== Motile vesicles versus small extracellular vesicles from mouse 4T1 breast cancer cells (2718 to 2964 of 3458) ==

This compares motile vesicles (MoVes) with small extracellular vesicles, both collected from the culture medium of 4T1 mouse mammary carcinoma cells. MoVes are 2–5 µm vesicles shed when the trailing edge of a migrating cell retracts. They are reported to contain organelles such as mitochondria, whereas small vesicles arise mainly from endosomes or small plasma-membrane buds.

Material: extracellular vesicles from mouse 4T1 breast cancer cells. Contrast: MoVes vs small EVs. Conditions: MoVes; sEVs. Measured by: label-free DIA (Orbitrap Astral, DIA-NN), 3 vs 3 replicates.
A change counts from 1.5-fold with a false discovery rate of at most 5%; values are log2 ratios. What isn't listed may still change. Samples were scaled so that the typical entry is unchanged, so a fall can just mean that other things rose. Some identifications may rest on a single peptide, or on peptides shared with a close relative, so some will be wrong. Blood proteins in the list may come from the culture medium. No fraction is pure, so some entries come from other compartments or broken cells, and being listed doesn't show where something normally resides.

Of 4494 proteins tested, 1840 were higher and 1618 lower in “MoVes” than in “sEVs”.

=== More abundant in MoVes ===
Ribonuclease P protein subunit p38 (Rpp38) [Q80UU2]: +1.6, 3/3 agree, q=0.0004; Adapter Sh3bgrl (Sh3bgrl) [Q9JJU8]: +1.6, 3/3 agree, q=7e-06; Acyl-CoA 6-desaturase (Fads2) [Q9Z0R9]: +1.6, 3/3 agree, q=0.0007; Laminin subunit gamma-2 (Lamc2) [Q61092]: +1.6, 3/3 agree, q=2e-06; Leucine-rich repeat-containing protein 58 (Lrrc58) [Q3UGP9]: +1.6, 2/2 agree, q=0.04; Gamma-secretase subunit APH-1A (Aph1a) [Q8BVF7]: +1.6, 3/3 agree, q=3e-05; Plasminogen activator inhibitor 1 (Serpine1) [P22777]: +1.6, 3/3 agree, q=6e-07; Beta-1,4-galactosyltransferase 5 (B4galt5) [Q9JMK0]: +1.6, 3/3 agree, q=0.0004; Alpha-L-iduronidase (Idua) [P48441]: +1.5, 3/3 agree, q=0.02; Protein O-mannosyl-transferase 1 (Pomt1) [Q8R2R1]: +1.5, 3/3 agree, q=0.0003; Chondroitin sulfate synthase 1 (Chsy1) [Q6ZQ11]: +1.5, 3/3 agree, q=0.0003; ATP-binding cassette sub-family A member 2 (Abca2) [P41234]: +1.5, 3/3 agree, q=0.002; Mitochondrial potassium channel ATP-binding subunit (Abcb8) [Q9CXJ4]: +1.5, 3/3 agree, q=0.001; Magnesium-dependent phosphatase 1 (Mdp1) [Q9D967]: +1.5, 3/3 agree, q=0.0004.
Peptidyl-tRNA hydrolase 2, mitochondrial (Ptrh2) [Q8R2Y8]: +1.5, 3/3 agree, q=0.002; Zinc finger MYM-type protein 2 (Zmym2) [Q9CU65]: +1.5, 3/3 agree, q=0.01; Cell surface glycoprotein MUC18 (Mcam) [Q8R2Y2]: +1.5, 3/3 agree, q=5e-07; 2-aminoethanethiol dioxygenase (Ado) [Q6PDY2]: +1.5, 3/3 agree, q=3e-05; Sodium-coupled neutral amino acid symporter 1 (Slc38a1) [Q8K2P7]: +1.5, 3/3 agree, q=4e-06; Solute carrier family 22 member 21 (Slc22a21) [Q9WTN6]: +1.5, 2/2 agree, q=0.02; Aminoacyl tRNA synthase complex-interacting multifunctional protein 1 (Aimp1) [P31230]: +1.5, 3/3 agree, q=4e-05; Barrier-to-autointegration factor (Banf1) [O54962]: +1.5, 3/3 agree, q=2e-06; Glutathione synthetase (Gss) [P51855]: +1.5, 3/3 agree, q=0.001; Calcium uptake protein 2, mitochondrial (Micu2) [Q8CD10]: +1.5, 3/3 agree, q=0.02; Creatine kinase B-type (Ckb) [Q04447]: +1.5, 3/3 agree, q=0.01; Pecanex-like protein 3 (Pcnx3) [Q8VI59]: +1.5, 3/3 agree, q=0.001; H-2 class I histocompatibility antigen, D-D alpha chain (H2-D1) [P01900]: +1.5, 3/3 agree, q=6e-07; Reticulophagy regulator 2 (Retreg2) [Q6NS82]: +1.5, 3/3 agree, q=0.0003.
Tetratricopeptide repeat protein 19, mitochondrial (Ttc19) [Q8CC21]: +1.5, 3/3 agree, q=0.03; Mitochondrial ribosome-associated GTPase 1 (Mtg1) [Q8R2R6]: +1.5, 3/3 agree, q=0.003; Membrane-associated guanylate kinase, WW and PDZ domain-containing protein 3 (Magi3) [Q9EQJ9]: +1.5, 3/3 agree, q=0.007; CMP-N-acetylneuraminate-beta-galactosamide-alpha-2,3-sialyltransferase 2 (St3gal2) [Q11204]: +1.5, 3/3 agree, q=6e-05; Equilibrative nucleoside transporter 3 (Slc29a3) [Q99P65]: +1.5, 3/3 agree, q=7e-05; T-cell immunomodulatory protein (Itfg1) [Q99KW9]: +1.5, 3/3 agree, q=0.0003; Mucin-4 (Muc4) [Q8JZM8]: +1.5, 3/3 agree, q=0.02; Ras-related protein Rab-27A (Rab27a) [Q9ERI2]: +1.5, 2/2 agree, q=0.003; Kinesin light chain 3 (Klc3) [Q91W40]: +1.5, 3/3 agree, q=0.0001; Cell surface hyaluronidase (Cemip2) [Q5FWI3]: +1.5, 3/3 agree, q=4e-07; CAP-Gly domain-containing linker protein 1 (Clip1) [Q922J3]: +1.5, 3/3 agree, q=0.0004; Cytosolic acyl coenzyme A thioester hydrolase (Acot7) [Q91V12]: +1.5, 3/3 agree, q=1e-05; Proton-coupled zinc antiporter SLC30A9, mitochondrial (Slc30a9) [Q5IRJ6]: +1.5, 3/3 agree, q=1e-05; Torsin-3A (Tor3a) [Q9ER38]: +1.5, 3/3 agree, q=0.0002.
Chondroitin sulfate synthase 2 (Chpf) [Q6IQX7]: +1.5, 3/3 agree, q=0.0008; Tax1-binding protein 3 (Tax1bp3) [Q9DBG9]: +1.5, 3/3 agree, q=2e-06; Dolichyl-phosphate beta-glucosyltransferase (Alg5) [Q9DB25]: +1.5, 3/3 agree, q=0.0003; Ribonucleoside-diphosphate reductase subunit M2 (Rrm2) [P11157]: +1.5, 3/3 agree, q=5e-05; Signal recognition particle receptor subunit alpha (Srpra) [Q9DBG7]: +1.5, 3/3 agree, q=0.0005; Mitochondrial inner membrane m-AAA protease component paraplegin (Spg7) [Q3ULF4]: +1.5, 3/3 agree, q=0.002; Endoplasmic reticulum-Golgi intermediate compartment protein 2 (Ergic2) [Q9CR89]: +1.5, 3/3 agree, q=0.001; Protein cornichon homolog 4 (Cnih4) [Q9CX13]: +1.5, 3/3 agree, q=0.0004; B-cell receptor-associated protein 31 (Bcap31) [Q61335]: +1.5, 3/3 agree, q=0.0005; SH3 domain-binding protein 2 (Sh3bp2) [Q06649]: +1.5, 2/2 agree, q=0.02; Transmembrane protein 104 (Tmem104) [Q3TB48]: +1.5, 3/3 agree, q=2e-05; Nectin-2 (Nectin2) [P32507]: +1.5, 3/3 agree, q=2e-06; Protein GPR108 (Gpr108) [Q91WD0]: +1.5, 3/3 agree, q=9e-05; Isoaspartyl peptidase/L-asparaginase (Asrgl1) [Q8C0M9]: +1.5, 2/2 agree, q=0.003.
Sec1 family domain-containing protein 2 (Scfd2) [Q8BTY8]: +1.5, 2/2 agree, q=0.01; Alpha-mannosidase 2x (Man2a2) [Q8BRK9]: +1.5, 3/3 agree, q=0.002; SWI/SNF complex subunit SMARCC2 (Smarcc2) [Q6PDG5]: +1.5, 2/2 agree, q=0.02; Protein phosphatase 1 regulatory subunit 12B (Ppp1r12b) [Q8BG95]: +1.5, 3/3 agree, q=0.0002; Meckelin (Tmem67) [Q8BR76]: +1.4, 3/3 agree, q=0.03; EF-hand domain-containing protein D2 (Efhd2) [Q9D8Y0]: +1.4, 3/3 agree, q=1e-05; Volume-regulated anion channel subunit LRRC8A (Lrrc8a) [Q80WG5]: +1.4, 3/3 agree, q=2e-05; Interleukin-4 receptor subunit alpha (Il4r) [P16382]: +1.4, 3/3 agree, q=0.004; Solute carrier family 35 member F6 (Slc35f6) [Q8VE96]: +1.4, 3/3 agree, q=0.0008; Monocarboxylate transporter 1 (Slc16a1) [P53986]: +1.4, 3/3 agree, q=2e-05; F-actin-capping protein subunit beta (Capzb) [P47757]: +1.4, 3/3 agree, q=9e-07; AP-2 complex subunit alpha-2 (Ap2a2) [P17427]: +1.4, 3/3 agree, q=9e-06; Nuclear migration protein nudC (Nudc) [O35685]: +1.4, 3/3 agree, q=8e-06; Acylamino-acid-releasing enzyme (Apeh) [Q8R146]: +1.4, 3/3 agree, q=1e-05.
Protein RER1 (Rer1) [Q9CQU3]: +1.4, 3/3 agree, q=2e-05; Transmembrane protein 184B (Tmem184b) [Q8BG09]: +1.4, 3/3 agree, q=0.001; Nuclear pore complex protein Nup153 (Nup153) [E9Q3G8]: +1.4, 2/2 agree, q=0.02; Vinculin (Vcl) [Q64727]: +1.4, 3/3 agree, q=8e-07; Glycosyltransferase 8 domain-containing protein 1 (Glt8d1) [Q6NSU3]: +1.4, 3/3 agree, q=0.0002; Myelin protein zero-like protein 3 (Mpzl3) [Q3V3F6]: +1.4, 3/3 agree, q=9e-06; Beta-1,4-N-acetylgalactosaminyltransferase 3 (B4galnt3) [Q6L8S8]: +1.4, 3/3 agree, q=6e-06; Translation factor Guf1, mitochondrial (Guf1) [Q8C3X4]: +1.4, 3/3 agree, q=0.02; Myoferlin (Myof) [Q69ZN7]: +1.4, 3/3 agree, q=7e-07; Protein-glucosylgalactosylhydroxylysine glucosidase (Pgghg) [Q8BP56]: +1.4, 3/3 agree, q=0.004; Semaphorin-7A (Sema7a) [Q9QUR8]: +1.4, 2/2 agree, q=0.008; Serpin B5 (Serpinb5) [P70124]: +1.4, 3/3 agree, q=0.001; Hydroxyacylglutathione hydrolase, mitochondrial (Hagh) [Q99KB8]: +1.4, 3/3 agree, q=0.001; Guanine nucleotide exchange factor MSS4 (Rabif) [Q91X96]: +1.4, 3/3 agree, q=0.0002.
Radixin (Rdx) [P26043]: +1.4, 3/3 agree, q=2e-06; Protein phosphatase Slingshot homolog 3 (Ssh3) [Q8K330]: +1.4, 3/3 agree, q=0.002; Phospholipid-transporting ATPase IH (Atp11a) [P98197]: +1.4, 3/3 agree, q=3e-06; Protein phosphatase 1 regulatory subunit 12C (Ppp1r12c) [Q3UMT1]: +1.4, 2/2 agree, q=0.003; Rho GTPase-activating protein 5 (Arhgap5) [P97393]: +1.4, 3/3 agree, q=0.0003; Retinol dehydrogenase 14 (Rdh14) [Q9ERI6]: +1.4, 3/3 agree, q=0.006; Hepatocyte growth factor activator serine protease (Hgfac) [Q9R098]: +1.4, 3/3 agree, q=5e-05; Myosin phosphatase Rho-interacting protein (Mprip) [P97434]: +1.3, 3/3 agree, q=0.002; Rho guanine nucleotide exchange factor 2 (Arhgef2) [Q60875]: +1.3, 3/3 agree, q=0.0001; UPF0235 protein C15orf40 homolog (Q9CRC3): +1.3, 3/3 agree, q=0.02; Estradiol 17-beta-dehydrogenase 11 (Hsd17b11) [Q9EQ06]: +1.3, 3/3 agree, q=0.0004; UV excision repair protein RAD23 homolog A (Rad23a) [P54726]: +1.3, 2/2 agree, q=0.009; CUB domain-containing protein 1 (Cdcp1) [Q5U462]: +1.3, 3/3 agree, q=9e-07; D-glutamate cyclase, mitochondrial (Dglucy) [Q8BH86]: +1.3, 3/3 agree, q=0.0005.
AP-2 complex subunit alpha-1 (Ap2a1) [P17426]: +1.3, 3/3 agree, q=1e-06; SH3 domain-binding glutamic acid-rich-like protein 3 (Sh3bgrl3) [Q91VW3]: +1.3, 3/3 agree, q=6e-05; Protein HTATIP2 (Htatip2) [Q9Z2G9]: +1.3, 3/3 agree, q=0.0001; Protein YIF1B (Yif1b) [Q9CX30]: +1.3, 3/3 agree, q=0.0004; Vacuolar protein sorting-associated protein 51 homolog (Vps51) [Q3UVL4]: +1.3, 2/2 agree, q=0.002; Vacuolar fusion protein MON1 homolog A (Mon1a) [Q6PDG8]: +1.3, 3/3 agree, q=0.04; DnaJ homolog subfamily B member 9 (Dnajb9) [Q9QYI6]: +1.3, 3/3 agree, q=0.001; Metalloproteinase inhibitor 1 (Timp1) [P12032]: +1.3, 3/3 agree, q=0.0002; Phospholipid phosphatase 1 (Plpp1) [Q61469]: +1.3, 3/3 agree, q=0.003; Xylosyl- and glucuronyltransferase LARGE2 (Large2) [Q5XPT3]: +1.3, 3/3 agree, q=0.0008; Fibronectin type III domain-containing protein 3B (Fndc3b) [Q6NWW9]: +1.3, 2/2 agree, q=0.01; Sodium bicarbonate cotransporter 3 (Slc4a7) [Q8BTY2]: +1.3, 3/3 agree, q=5e-05; AP-1 complex subunit mu-2 (Ap1m2) [Q9WVP1]: +1.3, 3/3 agree, q=0.0009; Transmembrane protein 144 (Tmem144) [Q8VEH0]: +1.3, 3/3 agree, q=0.0008.
Mechanosensitive cation channel TMEM63A (Tmem63a) [Q91YT8]: +1.3, 3/3 agree, q=4e-05; Carbonic anhydrase 12 (Ca12) [Q8CI85]: +1.3, 3/3 agree, q=8e-05; Importin subunit alpha-3 (Kpna4) [O35343]: +1.3, 3/3 agree, q=0.0002; Glutathione S-transferase Mu 1 (Gstm1) [P10649]: +1.3, 3/3 agree, q=0.003; Tax1-binding protein 1 homolog (Tax1bp1) [Q3UKC1]: +1.3, 3/3 agree, q=0.0002; Protein-arginine deiminase type-1 (Padi1) [Q9Z185]: +1.3, 3/3 agree, q=0.003; AP-1 complex subunit beta-1 (Ap1b1) [O35643]: +1.3, 3/3 agree, q=4e-05; Sterile alpha motif domain-containing protein 9-like (Samd9l) [Q69Z37]: +1.3, 2/2 agree, q=0.004; Ubiquilin-2 (Ubqln2) [Q9QZM0]: +1.3, 3/3 agree, q=0.0006; Synaptogyrin-1 (Syngr1) [O55100]: +1.3, 3/3 agree, q=1e-05; BCL2/adenovirus E1B 19 kDa protein-interacting protein 3 (Bnip3) [O55003]: +1.3, 3/3 agree, q=0.003; Phospholipid-transporting ATPase IA (Atp8a1) [P70704]: +1.3, 3/3 agree, q=0.0004.

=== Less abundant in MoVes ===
Coiled-coil domain-containing protein 50 (Ccdc50) [Q810U5]: -1.1, 3/3 agree, q=0.005; Trifunctional purine biosynthetic protein adenosine-3 (Gart) [Q64737]: -1.1, 3/3 agree, q=4e-05; FHF complex subunit HOOK interacting protein 2A (Fhip2a) [Q8CDM8]: -1.1, 2/2 agree, q=0.01; eIF5-mimic protein 1 (Bzw2) [Q2L4X1]: -1.1, 3/3 agree, q=0.002; Major prion protein (Prnp) [P04925]: -1.1, 3/3 agree, q=0.007; Phosphatidylinositol 4-kinase alpha (Pi4ka) [E9Q3L2]: -1.1, 3/3 agree, q=4e-05; Osteoclast-stimulating factor 1 (Ostf1) [Q62422]: -1.1, 3/3 agree, q=0.0001; Protein diaphanous homolog 2 (Diaph2) [O70566]: -1.1, 2/2 agree, q=0.05; Regulator of nonsense transcripts 2 (Upf2) [A2AT37]: -1.1, 3/3 agree, q=0.008; RNA transcription, translation and transport factor protein (RTRAF) [Q9CQE8]: -1.1, 3/3 agree, q=0.005; TBC1 domain family member 2A (Tbc1d2) [B1AVH7]: -1.1, 2/2 agree, q=0.006; DDB1- and CUL4-associated factor 7 (Dcaf7) [P61963]: -1.0, 3/3 agree, q=0.006; Rho GTPase-activating protein 18 (Arhgap18) [Q8K0Q5]: -1.0, 3/3 agree, q=0.0005; USP6 N-terminal-like protein (Usp6nl) [Q80XC3]: -1.0, 3/3 agree, q=0.0002.
Voltage-dependent L-type calcium channel subunit alpha-1C (Cacna1c) [Q01815]: -1.0, 3/3 agree, q=0.001; FH1/FH2 domain-containing protein 1 (Fhod1) [Q6P9Q4]: -1.0, 3/3 agree, q=0.04; Rab-like protein 3 (Rabl3) [Q9D4V7]: -1.0, 3/3 agree, q=0.01; V-type proton ATPase subunit H (Atp6v1h) [Q8BVE3]: -1.0, 3/3 agree, q=0.002; Josephin-1 (Josd1) [Q9DBJ6]: -1.0, 3/3 agree, q=0.0007; Rho GTPase-activating protein 17 (Arhgap17) [Q3UIA2]: -1.0, 3/3 agree, q=0.0009; Synaptosomal-associated protein 47 (Snap47) [Q8R570]: -1.0, 3/3 agree, q=0.02; Protein EFR3 homolog A (Efr3a) [Q8BG67]: -1.0, 3/3 agree, q=1e-05; AMSH-like protease (Stambpl1) [Q76N33]: -1.0, 3/3 agree, q=0.004; Transportin-2 (Tnpo2) [Q99LG2]: -1.0, 3/3 agree, q=0.004; Serine/threonine-protein kinase 38 (Stk38) [Q91VJ4]: -1.0, 3/3 agree, q=0.001; KN motif and ankyrin repeat domain-containing protein 2 (Kank2) [Q8BX02]: -1.0, 3/3 agree, q=0.04; Charged multivesicular body protein 6 (Chmp6) [P0C0A3]: -1.0, 3/3 agree, q=0.0002; Solute carrier family 52, riboflavin transporter, member 2 (Slc52a2) [Q9D8F3]: -1.0, 3/3 agree, q=0.003.
Guanine nucleotide-binding protein G(I)/G(S)/G(O) subunit gamma-2 (Gng2) [P63213]: -1.0, 3/3 agree, q=0.0009; Protein mago nashi homolog (Magoh) [P61327]: -1.0, 3/3 agree, q=0.0008; Rab proteins geranylgeranyltransferase component A 1 (Chm) [Q9QXG2]: -1.0, 3/3 agree, q=0.002; Clustered mitochondria protein homolog (Cluh) [Q5SW19]: -1.0, 3/3 agree, q=0.03; Septin-2 (Septin2) [P42208]: -1.0, 3/3 agree, q=3e-05; Tetraspanin-15 (Tspan15) [F7BWT7]: -1.0, 3/3 agree, q=0.001; Natural resistance-associated macrophage protein 1 (Slc11a1) [P41251]: -1.0, 3/3 agree, q=7e-05; Teneurin-4 (Tenm4) [Q3UHK6]: -1.0, 3/3 agree, q=0.006; Tumor necrosis factor alpha-induced protein 8-like protein 1 (Tnfaip8l1) [Q8K288]: -1.0, 2/2 agree, q=0.009; Ubiquitin carboxyl-terminal hydrolase MINDY-1 (Mindy1) [Q76LS9]: -1.0, 3/3 agree, q=0.01; Pleckstrin homology domain-containing family F member 2 (Plekhf2) [Q91WB4]: -1.0, 2/2 agree, q=0.009; Proteasome subunit alpha type-6 (Psma6) [Q9QUM9]: -1.0, 3/3 agree, q=8e-06; Ethanolamine-phosphate cytidylyltransferase (Pcyt2) [Q922E4]: -1.0, 3/3 agree, q=0.0006; Transmembrane protein 176A (Tmem176a) [Q9DCS1]: -1.0, 3/3 agree, q=0.0001.
Proteasome subunit alpha type-1 (Psma1) [Q9R1P4]: -1.0, 3/3 agree, q=3e-05; SEC14 domain and spectrin repeat-containing protein 1 (Sestd1) [Q80UK0]: -1.0, 3/3 agree, q=0.0009; Neurobeachin-like protein 2 (Nbeal2) [Q6ZQA0]: -1.0, 2/2 agree, q=0.02; WASH complex subunit 1 (Washc1) [Q8VDD8]: -1.0, 3/3 agree, q=0.006; TBC1 domain family member 10B (Tbc1d10b) [Q8BHL3]: -1.0, 3/3 agree, q=0.001; Ferroptosis suppressor protein 1 (Aifm2) [Q8BUE4]: -1.0, 3/3 agree, q=0.002; LRRN4 C-terminal-like protein (Lrrn4cl) [Q3TYX2]: -1.0, 3/3 agree, q=0.01; Stromal membrane-associated protein 2 (Smap2) [Q7TN29]: -1.0, 3/3 agree, q=0.001; Kinesin-associated protein 3 (Kifap3) [P70188]: -1.0, 2/2 agree, q=0.01; Nucleophosmin (Npm1) [Q61937]: -1.0, 3/3 agree, q=5e-05; Protein lin-7 homolog C (Lin7c) [O88952]: -1.0, 3/3 agree, q=1e-05; Aldehyde dehydrogenase, dimeric NADP-preferring (Aldh3a1) [P47739]: -1.0, 3/3 agree, q=0.0004; H-2 class I histocompatibility antigen, Q8 alpha chain (H2-Q8) [P14430]: -1.0, 3/3 agree, q=0.0009; Destrin (Dstn) [Q9R0P5]: -1.0, 3/3 agree, q=3e-05.
ADP-ribosylation factor 6 (Arf6) [P62331]: -1.0, 3/3 agree, q=6e-05; Cordon-bleu protein-like 1 (Cobll1) [Q3UMF0]: -1.0, 3/3 agree, q=0.006; Glucose-6-phosphate 1-dehydrogenase X (G6pdx) [Q00612]: -1.0, 3/3 agree, q=0.0001; Cold shock domain-containing protein E1 (Csde1) [Q91W50]: -1.0, 3/3 agree, q=0.04; Erbin (Erbin) [Q80TH2]: -1.0, 3/3 agree, q=0.0003; U6 snRNA-associated Sm-like protein LSm8 (Lsm8) [Q6ZWM4]: -1.0, 3/3 agree, q=0.004; Ubiquitin carboxyl-terminal hydrolase 46 (Usp46) [P62069]: -1.0, 3/3 agree, q=0.0003; E3 ubiquitin-protein ligase SMURF1 (Smurf1) [Q9CUN6]: -1.0, 3/3 agree, q=0.0003; Tyrosine-protein kinase CSK (Csk) [P41241]: -1.0, 3/3 agree, q=0.002; Ras-related protein Rab-23 (Rab23) [P35288]: -1.0, 3/3 agree, q=0.004; Neurotrypsin (Prss12) [O08762]: -1.0, 3/3 agree, q=0.01; Mannan-binding lectin serine protease 1 (Masp1) [P98064]: -1.0, 3/3 agree, q=0.005; Nuclear pore complex protein Nup155 (Nup155) [Q99P88]: -1.0, 3/3 agree, q=0.03; Mitochondrial import receptor subunit TOM70 (Tomm70) [Q9CZW5]: -1.0, 3/3 agree, q=0.004.
PDZ domain-containing protein GIPC1 (Gipc1) [Q9Z0G0]: -1.0, 3/3 agree, q=5e-05; Large neutral amino acids transporter small subunit 4 (Slc43a2) [Q8CGA3]: -1.0, 3/3 agree, q=0.01; Protein CDV3 (Cdv3) [Q4VAA2]: -1.0, 3/3 agree, q=0.001; Transcriptional regulator QRICH1 (Qrich1) [Q3UA37]: -1.0, 3/3 agree, q=0.02; Exocyst complex component 7 (Exoc7) [O35250]: -1.0, 3/3 agree, q=0.002; Merlin (Nf2) [P46662]: -1.0, 3/3 agree, q=0.01; tRNA (guanine(6)-N(2))-methyltransferase THUMP3 (Thumpd3) [P97770]: -1.0, 3/3 agree, q=0.03; Semaphorin-4D (Sema4d) [O09126]: -1.0, 3/3 agree, q=0.02; Interleukin-1 receptor type 1 (Il1r1) [P13504]: -1.0, 3/3 agree, q=0.0004; Signal transducer and activator of transcription 3 (Stat3) [P42227]: -1.0, 3/3 agree, q=0.02; Coiled-coil domain-containing protein 93 (Ccdc93) [Q7TQK5]: -1.0, 3/3 agree, q=0.02; Islet cell autoantigen 1 (Ica1) [P97411]: -1.0, 2/2 agree, q=0.01; Serine/threonine-protein kinase 24 (Stk24) [Q99KH8]: -1.0, 3/3 agree, q=4e-05; Heat shock protein HSP 90-beta (Hsp90ab1) [P11499]: -1.0, 3/3 agree, q=3e-06.
Sprouty-related, EVH1 domain-containing protein 2 (Spred2) [Q924S7]: -1.0, 3/3 agree, q=0.005; Ubiquitin carboxyl-terminal hydrolase 24 (Usp24) [B1AY13]: -1.0, 3/3 agree, q=0.01; 3-phosphoinositide-dependent protein kinase 1 (Pdpk1) [Q9Z2A0]: -1.0, 2/2 agree, q=0.006; Cell division control protein 42 homolog (Cdc42) [P60766]: -1.0, 3/3 agree, q=4e-05; Actin nucleation-promoting factor WASL (Wasl) [Q91YD9]: -1.0, 3/3 agree, q=0.0009; Phosphatidylinositol 4-kinase type 2-beta (Pi4k2b) [Q8CBQ5]: -1.0, 3/3 agree, q=0.0004; Alpha-adducin (Add1) [Q9QYC0]: -1.0, 3/3 agree, q=0.01; SCY1-like protein 2 (Scyl2) [Q8CFE4]: -1.0, 3/3 agree, q=0.04; Growth factor receptor-bound protein 2 (Grb2) [Q60631]: -1.0, 3/3 agree, q=0.0002; RING finger and SPRY domain-containing protein 1 (Rspry1) [Q8BVR6]: -1.0, 3/3 agree, q=0.0001; Phosphoglucomutase-1 (Pgm1) [Q9D0F9]: -1.0, 3/3 agree, q=0.0001; Semaphorin-3F (Sema3f) [O88632]: -0.9, 3/3 agree, q=0.0002; Breakpoint cluster region protein (Bcr) [Q6PAJ1]: -0.9, 3/3 agree, q=0.001; Rho guanine nucleotide exchange factor 7 (Arhgef7) [Q9ES28]: -0.9, 3/3 agree, q=0.0004.
Cullin-1 (Cul1) [Q9WTX6]: -0.9, 3/3 agree, q=0.0005; Cytohesin-1 (Cyth1) [Q9QX11]: -0.9, 3/3 agree, q=0.01; Mitogen-activated protein kinase 1 (Mapk1) [P63085]: -0.9, 3/3 agree, q=0.0001; Ras-related GTP-binding protein A (Rraga) [Q80X95]: -0.9, 3/3 agree, q=0.003; Inosine-5'-monophosphate dehydrogenase 2 (Impdh2) [P24547]: -0.9, 3/3 agree, q=3e-05; Extended synaptotagmin-1 (Esyt1) [Q3U7R1]: -0.9, 3/3 agree, q=0.004; Prion-like protein doppel (Prnd) [Q9QUG3]: -0.9, 3/3 agree, q=0.0009; COMM domain-containing protein 10 (Commd10) [Q8JZY2]: -0.9, 2/2 agree, q=0.007; Plexin-A1 (Plxna1) [P70206]: -0.9, 3/3 agree, q=1e-05; Eukaryotic translation initiation factor 4B (Eif4b) [Q8BGD9]: -0.9, 3/3 agree, q=0.001; SEC14-like protein 1 (Sec14l1) [A8Y5H7]: -0.9, 2/2 agree, q=0.008; Gasdermin-E (Gsdme) [Q9Z2D3]: -0.9, 3/3 agree, q=0.02; Methionine aminopeptidase 1 (Metap1) [Q8BP48]: -0.9, 3/3 agree, q=0.007; Rho-associated protein kinase 2 (Rock2) [P70336]: -0.9, 3/3 agree, q=0.003.
MICAL-like protein 2 (Micall2) [Q3TN34]: -0.9, 3/3 agree, q=0.01; Arf-GAP with SH3 domain, ANK repeat and PH domain-containing protein 1 (Asap1) [Q9QWY8]: -0.9, 3/3 agree, q=0.001; Ubiquitin-conjugating enzyme E2 E3 (Ube2e3) [P52483]: -0.9, 3/3 agree, q=0.002; Neurobeachin (Nbea) [Q9EPN1]: -0.9, 3/3 agree, q=0.04; Tetratricopeptide repeat protein 39C (Ttc39c) [Q8VE09]: -0.9, 2/2 agree, q=0.05; Carbonic anhydrase 9 (Ca9) [Q8VHB5]: -0.9, 3/3 agree, q=0.02; Serine/threonine-protein kinase TAO3 (Taok3) [Q8BYC6]: -0.9, 3/3 agree, q=0.005; Ubiquitin-like protein 3 (Ubl3) [Q9Z2M6]: -0.9, 3/3 agree, q=3e-05; Fermitin family homolog 1 (Fermt1) [P59113]: -0.9, 3/3 agree, q=2e-06; Tetratricopeptide repeat protein 27 (Ttc27) [Q8CD92]: -0.9, 3/3 agree, q=0.004; GDP-L-fucose synthase (Gfus) [P23591]: -0.9, 3/3 agree, q=0.002.